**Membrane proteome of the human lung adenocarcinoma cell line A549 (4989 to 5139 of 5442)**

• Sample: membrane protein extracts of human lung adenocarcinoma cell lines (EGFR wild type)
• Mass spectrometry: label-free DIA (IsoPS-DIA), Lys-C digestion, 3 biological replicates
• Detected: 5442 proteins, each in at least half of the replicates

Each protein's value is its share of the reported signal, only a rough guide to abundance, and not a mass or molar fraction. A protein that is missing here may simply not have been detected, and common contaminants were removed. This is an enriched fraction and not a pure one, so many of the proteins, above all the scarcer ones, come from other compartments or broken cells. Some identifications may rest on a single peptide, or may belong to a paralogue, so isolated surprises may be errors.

TMEM185B (Transmembrane protein 185B): 2.8 ppm, annotated in: membrane; PHTF1 (Protein PHTF1): 2.8 ppm, annotated in: endoplasmic reticulum and Golgi; FOXK1 (Forkhead box protein K1): 2.8 ppm, annotated in: nucleus and cytoplasm; MICA (MHC class I polypeptide-related sequence A): 2.8 ppm, annotated in: cell membrane and cytoplasm; MCOLN3 (Mucolipin-3): 2.8 ppm, annotated in: cell membrane and early endosome membrane; MYO5B (Unconventional myosin-Vb): 2.8 ppm, annotated in: cytoplasm; PI4KB (Phosphatidylinositol 4-kinase beta): 2.8 ppm, annotated in: endomembrane system and mitochondrion; TMEM132A (Transmembrane protein 132A): 2.8 ppm, annotated in: Golgi and endoplasmic reticulum; SERAC1 (Protein SERAC1): 2.8 ppm, annotated in: mitochondrion and endoplasmic reticulum; IVL (Involucrin): 2.8 ppm, annotated in: cytoplasm; FBXO2 (F-box only protein 2): 2.8 ppm, annotated in: cytoplasm and microsome membrane; USP36 (Ubiquitin carboxyl-terminal hydrolase 36): 2.8 ppm, annotated in: nucleus and nucleolus; TTI1 (TELO2-interacting protein 1 homolog): 2.8 ppm, annotated in: cytoplasm; PPP3CA (Protein phosphatase 3 catalytic subunit alpha): 2.8 ppm, annotated in: cytoplasm and cell membrane; RNF217 (E3 ubiquitin-protein ligase RNF217): 2.8 ppm, annotated in: membrane and cytoplasm; RFNG (Beta-1,3-N-acetylglucosaminyltransferase radical fringe): 2.8 ppm, annotated in: Golgi; IFT56 (Intraflagellar transport protein 56): 2.8 ppm, annotated in: cell projection and cilium; GIT1 (ARF GTPase-activating protein GIT1): 2.8 ppm, annotated in: cytoplasm and synapse.
RCC1 (Regulator of chromosome condensation): 2.8 ppm, annotated in: nucleus and chromosome; PSPH (Phosphoserine phosphatase): 2.7 ppm, annotated in: cytoplasm and cytosol; XYLT1 (Xylosyltransferase 1): 2.7 ppm, annotated in: Golgi and secreted; ARRDC1 (Arrestin domain-containing protein 1): 2.7 ppm, annotated in: cell membrane; NLGN4X/NLGN4Y (Neuroligin-4, X-linked): 2.7 ppm, annotated in: cell membrane and postsynaptic density membrane; RASA1 (Ras GTPase-activating protein 1): 2.7 ppm, annotated in: cytoplasm; TCF25 (Ribosome quality control complex subunit TCF25): 2.7 ppm, annotated in: nucleus and cytoplasm; HMGCR (3-hydroxy-3-methylglutaryl-coenzyme A reductase): 2.7 ppm, annotated in: endoplasmic reticulum and peroxisome; LIMD1 (LIM domain-containing protein 1): 2.7 ppm, annotated in: cytoplasm and nucleus; ANKMY2 (Ankyrin repeat and MYND domain-containing protein 2): 2.7 ppm, annotated in: cell projection and cilium; GIT2 (ARF GTPase-activating protein GIT2): 2.7 ppm; RBM26 (RNA-binding protein 26): 2.7 ppm; CFB (Complement factor B): 2.7 ppm, annotated in: secreted and cell surface; MPPE1 (Metallophosphoesterase 1): 2.7 ppm, annotated in: endoplasmic reticulum; INTS13 (Integrator complex subunit 13): 2.7 ppm, annotated in: nucleus and cytoplasm; H1-3 (Histone H1.3): 2.7 ppm, annotated in: nucleus and chromosome; LAMC2 (Laminin subunit gamma-2): 2.7 ppm, annotated in: secreted and extracellular space; MORF4L2 (Mortality factor 4-like protein 2): 2.7 ppm, annotated in: nucleus.
KIF11 (Kinesin-like protein KIF11): 2.7 ppm, annotated in: cytoplasm and cytoskeleton; CARHSP1 (Calcium-regulated heat-stable protein 1): 2.6 ppm, annotated in: cytoplasm and p-body; DDX19B (ATP-dependent RNA helicase DDX19B): 2.6 ppm, annotated in: cytoplasm and nucleus; ZMYM2 (Zinc finger MYM-type protein 2): 2.6 ppm, annotated in: nucleus; RASL11A (Ras-like protein family member 11A): 2.6 ppm, annotated in: nucleus and nucleolus; EDNRA (Endothelin-1 receptor): 2.6 ppm, annotated in: cell membrane; HMMR (Hyaluronan mediated motility receptor): 2.6 ppm, annotated in: cell surface and cytoplasm; SDC2 (Syndecan-2): 2.6 ppm, annotated in: membrane; GPATCH4 (G patch domain-containing protein 4): 2.6 ppm; SF3B5 (Splicing factor 3B subunit 5): 2.6 ppm, annotated in: nucleus; HERPUD1 (Homocysteine-responsive endoplasmic reticulum-resident ubiquitin-like domain member 1 protein): 2.6 ppm, annotated in: endoplasmic reticulum; SULT2B1 (Sulfotransferase 2B1): 2.6 ppm, annotated in: cytoplasm and cytosol; TENM4 (Teneurin-4): 2.6 ppm, annotated in: cell membrane and cell projection; VPS54 (Vacuolar protein sorting-associated protein 54): 2.6 ppm, annotated in: Golgi and membrane; STK39 (STE20/SPS1-related proline-alanine-rich protein kinase): 2.6 ppm, annotated in: cytoplasm and nucleus; GLTP (Glycolipid transfer protein): 2.6 ppm, annotated in: cytoplasm; BTAF1 (TATA-binding protein-associated factor 172): 2.6 ppm, annotated in: nucleus; ODF2 (Outer dense fiber protein 2): 2.6 ppm, annotated in: cytoplasm and cytoskeleton.
BRD9 (Bromodomain-containing protein 9): 2.6 ppm, annotated in: nucleus; RAP1GAP (Rap1 GTPase-activating protein 1): 2.6 ppm, annotated in: Golgi; PNPLA4 (Patatin-like phospholipase domain-containing protein 4): 2.6 ppm, annotated in: mitochondrion; POLR3C (DNA-directed RNA polymerase III subunit RPC3): 2.6 ppm, annotated in: nucleus; BICD2 (Protein bicaudal D homolog 2): 2.6 ppm, annotated in: Golgi and cytoplasm; CHAF1A (Chromatin assembly factor 1 subunit A): 2.6 ppm, annotated in: nucleus; EHBP1L1 (EH domain-binding protein 1-like protein 1): 2.5 ppm, annotated in: endosome; CRABP2 (Cellular retinoic acid-binding protein 2): 2.5 ppm, annotated in: cytoplasm and endoplasmic reticulum; TBC1D9B (TBC1 domain family member 9B): 2.5 ppm, annotated in: membrane; NCK1 (SH2/SH3 adapter protein NCK1): 2.5 ppm, annotated in: cytoplasm and endoplasmic reticulum; TLR5 (Toll-like receptor 5): 2.5 ppm, annotated in: cell membrane; MAPRE2 (Microtubule-associated protein RP/EB family member 2): 2.5 ppm, annotated in: cytoplasm and cytoskeleton; MTCL3/MTCL1 (Microtubule cross-linking factor 3): 2.5 ppm, annotated in: membrane; TCAF2 (TRPM8 channel-associated factor 2): 2.5 ppm, annotated in: cell membrane; TRAPPC10 (Trafficking protein particle complex subunit 10): 2.5 ppm, annotated in: Golgi; STK3 (Serine/threonine-protein kinase 3): 2.5 ppm, annotated in: cytoplasm and nucleus; DDX60 (Probable ATP-dependent RNA helicase DDX60): 2.5 ppm, annotated in: cytoplasm; PXDN (Peroxidasin homolog): 2.5 ppm, annotated in: secreted and extracellular space.
HTT (Huntingtin): 2.5 ppm, annotated in: cytoplasm and nucleus; AASS (Alpha-aminoadipic semialdehyde synthase, mitochondrial): 2.5 ppm, annotated in: mitochondrion; IPO11 (Importin-11): 2.5 ppm, annotated in: cytoplasm and nucleus; DSC2 (Desmocollin-2): 2.5 ppm, annotated in: cell membrane and cell junction; SEPTIN6 (Septin-6): 2.5 ppm, annotated in: cytoplasm and cytoskeleton; GOT1 (Aspartate aminotransferase, cytoplasmic): 2.5 ppm, annotated in: cytoplasm; CDC123 (Translation initiation factor eIF2 assembly protein): 2.5 ppm, annotated in: cytoplasm; MAPK14 (Mitogen-activated protein kinase 14): 2.5 ppm, annotated in: cytoplasm and nucleus; POLR3A (DNA-directed RNA polymerase III subunit RPC1): 2.5 ppm, annotated in: nucleus and cytoplasm; MACC1 (Metastasis-associated in colon cancer protein 1): 2.5 ppm, annotated in: cytoplasm and nucleus; FRMD5 (FERM domain-containing protein 5): 2.5 ppm, annotated in: membrane and cell junction; FAM219A (Protein FAM219A): 2.5 ppm; ENPP3 (Ectonucleotide pyrophosphatase/phosphodiesterase family member 3): 2.5 ppm, annotated in: cell membrane and apical cell membrane; TBC1D23 (TBC1 domain family member 23): 2.5 ppm, annotated in: Golgi and cytoplasmic vesicle; AKAP9 (A-kinase anchor protein 9): 2.4 ppm, annotated in: Golgi and cytoplasm; UBFD1 (Ubiquitin domain-containing protein UBFD1): 2.4 ppm; TMCC3 (Transmembrane and coiled-coil domain protein 3): 2.4 ppm, annotated in: endoplasmic reticulum; SART1 (U4/U6.U5 tri-snRNP-associated protein 1): 2.4 ppm, annotated in: nucleus.
STX1A (Syntaxin-1A): 2.4 ppm, annotated in: cytoplasmic vesicle and secretory vesicle; NMI (N-myc-interactor): 2.4 ppm, annotated in: cytoplasm and nucleus; AKR1A1 (Aldo-keto reductase family 1 member A1): 2.4 ppm, annotated in: cytoplasm and cytosol; MORC3 (MORC family CW-type zinc finger protein 3): 2.4 ppm, annotated in: nucleus and nucleoplasm; ATOSA (Atos homolog protein A): 2.4 ppm, annotated in: nucleus; ATP8A1 (Phospholipid-transporting ATPase IA): 2.4 ppm, annotated in: cytoplasmic vesicle and secretory vesicle; PRIM2 (DNA primase large subunit): 2.4 ppm; ZNF512 (Zinc finger protein 512): 2.4 ppm, annotated in: nucleus; OAS2 (2'-5'-oligoadenylate synthase 2): 2.4 ppm, annotated in: cytoplasm and perinuclear region; INTS6 (Integrator complex subunit 6): 2.4 ppm, annotated in: nucleus and chromosome; DHX16 (Pre-mRNA-splicing factor ATP-dependent RNA helicase DHX16): 2.4 ppm, annotated in: nucleus and nucleoplasm; FKBP5 (Peptidyl-prolyl cis-trans isomerase FKBP5): 2.4 ppm, annotated in: cytoplasm and nucleus; DNAJC8 (DnaJ homolog subfamily C member 8): 2.4 ppm, annotated in: nucleus; ASCC1 (Activating signal cointegrator 1 complex subunit 1): 2.4 ppm, annotated in: nucleus; TRMT2A (tRNA (uracil-5-)-methyltransferase homolog A): 2.4 ppm, annotated in: cytoplasm and cytosol; DOP1B (Protein DOP1B): 2.4 ppm, annotated in: early endosome membrane and Golgi; CERT1 (Ceramide transfer protein): 2.4 ppm, annotated in: cytoplasm and Golgi; CIAO2A (Cytosolic iron-sulfur assembly component 2A): 2.4 ppm, annotated in: cytoplasm.
THOP1 (Thimet oligopeptidase): 2.4 ppm, annotated in: cytoplasm; SH2D4A (SH2 domain-containing protein 4A): 2.4 ppm, annotated in: cytoplasm; CABLES2 (CDK5 and ABL1 enzyme substrate 2): 2.4 ppm; CMTR1 (Cap-specific mRNA (nucleoside-2'-O-)-methyltransferase 1): 2.4 ppm, annotated in: nucleus; MAP1A (Microtubule-associated protein 1A): 2.3 ppm, annotated in: cytoplasm and cytoskeleton; REPIN1 (DNA-binding protein REPIN1): 2.3 ppm, annotated in: nucleus and cytoplasm; GALE (UDP-glucose 4-epimerase): 2.3 ppm; TMEM263 (Transmembrane protein 263): 2.3 ppm, annotated in: membrane; RIPK2 (Receptor-interacting serine/threonine-protein kinase 2): 2.3 ppm, annotated in: cytoplasm and cell membrane; PPP6R1 (Serine/threonine-protein phosphatase 6 regulatory subunit 1): 2.3 ppm, annotated in: cytoplasm; GIGYF2 (GRB10-interacting GYF protein 2): 2.3 ppm; GTF2F2 (General transcription factor IIF subunit 2): 2.3 ppm, annotated in: nucleus; CERS4 (Ceramide synthase 4): 2.3 ppm, annotated in: endoplasmic reticulum; ABLIM1 (Actin-binding LIM protein 1): 2.3 ppm, annotated in: cytoplasm and cytoskeleton; PCMT1 (Protein-L-isoaspartate(D-aspartate) O-methyltransferase): 2.3 ppm, annotated in: cytoplasm and cytosol; BAIAP3 (BAI1-associated protein 3): 2.3 ppm, annotated in: cytoplasm and cytosol; PPIL3 (Peptidyl-prolyl cis-trans isomerase-like 3): 2.3 ppm; STBD1 (Starch-binding domain-containing protein 1): 2.3 ppm, annotated in: preautophagosomal structure membrane and endoplasmic reticulum.
SSBP2/SSBP4/SSBP3 (Single-stranded DNA-binding protein 2): 2.3 ppm, annotated in: nucleus; POLR3B (DNA-directed RNA polymerase III subunit RPC2): 2.3 ppm, annotated in: nucleus and cytoplasm; SIPA1L1 (Signal-induced proliferation-associated 1-like protein 1): 2.3 ppm, annotated in: cytoplasm and cytoskeleton; UTP25 (U3 small nucleolar RNA-associated protein 25 homolog): 2.3 ppm, annotated in: nucleus and nucleolus; PRKAR1B (cAMP-dependent protein kinase type I-beta regulatory subunit): 2.2 ppm, annotated in: cell membrane; LRRC49 (Leucine-rich repeat-containing protein 49): 2.2 ppm, annotated in: cytoplasm and cytoskeleton; MRPL48 (Large ribosomal subunit protein mL48): 2.2 ppm, annotated in: mitochondrion; PCDHGB5 (Protocadherin gamma-B5): 2.2 ppm, annotated in: cell membrane; HMGA2 (High mobility group protein HMGI-C): 2.2 ppm, annotated in: nucleus; RPA2 (Replication protein A 32 kDa subunit): 2.2 ppm, annotated in: nucleus and pml body; TUBGCP5 (Gamma-tubulin complex component 5): 2.2 ppm, annotated in: cytoplasm and cytoskeleton; KIF1B (Kinesin-like protein KIF1B): 2.2 ppm, annotated in: cytoplasm and cytoskeleton; AGL (Glycogen debranching enzyme): 2.2 ppm, annotated in: cytoplasm; LRRC4B (Leucine-rich repeat-containing protein 4B): 2.2 ppm, annotated in: membrane and presynaptic cell membrane; WDR70 (WD repeat-containing protein 70): 2.2 ppm; SNX30 (Sorting nexin-30): 2.2 ppm, annotated in: early endosome membrane; PTPRB (Receptor-type tyrosine-protein phosphatase beta): 2.2 ppm, annotated in: membrane; STAU2 (Double-stranded RNA-binding protein Staufen homolog 2): 2.2 ppm, annotated in: cytoplasm and nucleus.
TAPBPL (Tapasin-related protein): 2.2 ppm, annotated in: cell membrane and endoplasmic reticulum; MORC2 (ATPase MORC2): 2.2 ppm, annotated in: nucleus and cytoplasm; AADAC (Arylacetamide deacetylase): 2.2 ppm, annotated in: endoplasmic reticulum and microsome membrane; CENPB (Major centromere autoantigen B): 2.2 ppm, annotated in: nucleus and chromosome; PRKRA (Interferon-inducible double-stranded RNA-dependent protein kinase activator A): 2.2 ppm, annotated in: cytoplasm and perinuclear region; SMAD6 (Mothers against decapentaplegic homolog 6): 2.2 ppm, annotated in: nucleus; ZPR1 (Zinc finger protein ZPR1): 2.2 ppm, annotated in: nucleus and nucleolus.